Title: I79_015556, Phosphoglycerate kinase in Cricetulus griseus

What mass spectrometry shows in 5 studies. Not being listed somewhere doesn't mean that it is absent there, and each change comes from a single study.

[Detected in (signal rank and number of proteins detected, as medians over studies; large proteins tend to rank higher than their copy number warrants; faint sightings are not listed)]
- CHO-K1 cells	#160 of 4400 (3 studies, 110 to 1100)
- CHO-K1GS cells	#530 of 4700 (1 study)

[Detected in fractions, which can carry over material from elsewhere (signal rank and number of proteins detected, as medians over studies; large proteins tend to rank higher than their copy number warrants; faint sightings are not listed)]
- CHO cells, culture medium	#49 of 1400 (1 study)
- CHO cells, subcellular fractions pooled	#310 of 4600 (1 study)